## SWEET16 – Bidirectional sugar transporter SWEET16, Arabidopsis thaliana

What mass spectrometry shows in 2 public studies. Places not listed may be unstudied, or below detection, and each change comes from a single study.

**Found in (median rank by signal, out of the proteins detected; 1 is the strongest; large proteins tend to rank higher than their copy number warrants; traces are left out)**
- root  rank 530 of 7100 (2 studies, 290 to 770)

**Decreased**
- 10 mM KNO3 vs 1 mM KNO3, in Col-0 wild type — roots of 11-day-old Arabidopsis thaliana seedlings — 1.9x (n=4)
- 10 mM KNO3 vs 1 mM KNO3, in anac mutant — roots of 11-day-old Arabidopsis thaliana seedlings — 1.5x (n=3)